At2g44920 (Thylakoid lumenal 15 kDa protein 1, chloroplastic) in Arabidopsis thaliana

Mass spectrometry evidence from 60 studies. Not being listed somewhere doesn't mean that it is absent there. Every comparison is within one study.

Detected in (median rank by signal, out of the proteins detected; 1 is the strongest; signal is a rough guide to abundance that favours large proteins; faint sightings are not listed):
  leaf: no. 470 of 2100 (17 studies, middle half 340 to 590)
  rosette: no. 670 of 3800 (3 studies, 450 to 1300)
  leaf epidermis (Arabidopsis thaliana with Fusarium graminearum): no. 660 of 3600 (1 study)
  leaf epidermis: no. 780 of 3700 (1 study)
  whole plant: no. 1100 of 4800 (4 studies, 460 to 1700)
  seedling (Arabidopsis thaliana with Actinacidiphila cocklensis): no. 900 of 2400 (1 study)
  shoot: no. 1200 of 4100 (6 studies, 300 to 3500)
  seedling: no. 1200 of 3900 (20 studies, middle half 780 to 1600)
  seedling (Arabidopsis thaliana with Actinacidiphila bryophytorum): no. 980 of 2400 (1 study)
  seed: no. 4100 of 7800 (1 study)

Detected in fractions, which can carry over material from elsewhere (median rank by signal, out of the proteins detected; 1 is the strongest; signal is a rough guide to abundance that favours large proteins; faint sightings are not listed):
  seedling, culture medium: no. 19 of 140 (1 study)
  shoot, thylakoids: no. 190 of 2600 (1 study)
  leaf apoplast, apoplastic fluid (Arabidopsis thaliana with Albugo laibachii): no. 230 of 2000 (1 study)
  seedling, heat-stable proteome: no. 140 of 650 (1 study)
  leaf apoplast, apoplastic fluid: no. 220 of 1400 (2 studies, 190 to 240)
  leaf apoplast, apoplastic fluid (Arabidopsis thaliana with Albugo candida): no. 270 of 2000 (1 study)
  leaf, thylakoid membranes: no. 230 of 1100 (2 studies, 220 to 240)

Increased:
  72 h vs 48 h after imbibition [seeds of Arabidopsis thaliana Col-0]: 12x (n=3)
  48 h white light vs 0 h (etiolated) [whole seedlings of Arabidopsis thaliana Col-0 grown 3 days in the dark]: 1.7x (n=3)
  72 h white light vs 0 h (etiolated) [whole seedlings of Arabidopsis thaliana Col-0 grown 3 days in the dark]: 2.2x (n=3)
  96 h white light vs 0 h (etiolated) [whole seedlings of Arabidopsis thaliana Col-0 grown 3 days in the dark]: 2.1x (n=3)
  light-grown vs dark-grown [Arabidopsis thaliana cell suspension cultures]: 4.1x (n=4)

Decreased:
  cold acclimation vs non-acclimated [apoplastic cell wall-associated proteins extracted with CaCl2 from rosettes of Arabidopsis thaliana accession Col-0]: 1.8x (n=4)
  gun1-101 clpc1 double mutant (20 days) vs wild type (11 days) [seedlings of Arabidopsis thaliana Col-0]: 2.6x (n=3)
  150 mM NaCl for 2 days vs untreated, in Col-0 [seedlings of Arabidopsis thaliana Col-0]: 3.9x (n=3)
  lincomycin vs untreated, in Col-0 [6-day-old Arabidopsis thaliana Col-0 seedlings]: quantified only in Col-0 control (n=3)
  lincomycin vs untreated, in gun1-102 mutant [6-day-old Arabidopsis thaliana gun1-102 mutant seedlings]: quantified only in gun1 control (n=3)
  var1-1 mutant vs wild type, under cold stress at 12 °C [whole Arabidopsis thaliana plants]: 5.2x (n=3)
  proUBQ10::sfGFP-MfnG (OMY-producing) vs wild type [shoots of 14-day-old Arabidopsis thaliana seedlings grown on MS Gelzan plates]: 2.3x (n=3)
  nitrogen starvation vs control with nitrogen, in atg5 knockout [Arabidopsis thaliana plants]: 1.6x (n=4)
  nitrogen starvation vs control with nitrogen, in atg7 knockout [Arabidopsis thaliana plants]: 2x (n=4)
  nitrogen starvation vs control with nitrogen, in atg8 nine-gene mutant [Arabidopsis thaliana plants]: 2x (n=4)